# NADPH:adrenodoxin oxidoreductase, mitochondrial (FDXR) in Sus scrofa

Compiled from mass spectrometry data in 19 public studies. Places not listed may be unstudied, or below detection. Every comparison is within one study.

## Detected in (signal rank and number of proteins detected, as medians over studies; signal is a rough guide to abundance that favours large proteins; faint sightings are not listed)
  granulosa cells	rank 54 of 3700 (2 studies, 33 to 74)
  oocytes	rank 550 of 1700 (1 study)
  anterior pituitary cells	rank 1200 of 6400 (1 study)
  liver	rank 1100 of 5600 (1 study)
  pituitary gland	rank 1300 of 6400 (1 study)
  sperm	rank 730 of 1500 (2 studies, 350 to 1100)
  right ventricle	rank 1400 of 5000 (1 study)
  cerebral cortex	rank 1300 of 4600 (1 study)
  left ventricle	rank 1400 of 5000 (1 study)
  pancreas	rank 1700 of 6500 (2 studies, 1500 to 1900)
  left atrium	rank 1500 of 5200 (1 study)
  right atrium	rank 1600 of 5200 (1 study)
  caudate nucleus	rank 1700 of 5100 (1 study)
  jejunum	rank 1400 of 3500 (1 study)
  pancreatic ductal organoids	rank 2200 of 8300 (1 study)
  sperm	rank 1000 of 1700 (1 study)
  cecum	rank 1700 of 3500 (1 study)
  heart	rank 1400 of 2400 (1 study)
  kidney	rank 1700 of 3300 (1 study)
  stomach pylorus	rank 1800 of 3000 (1 study)
  distal colon	rank 1900 of 3200 (1 study)
  heart left ventricle	rank 2300 of 3500 (1 study)

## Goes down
  Duchenne muscular dystrophy model (DMD exon 52 deletion) vs wild type — skeletal muscle (tibialis cranialis) of 3.5-month-old pigs — 1.6-fold (n=3)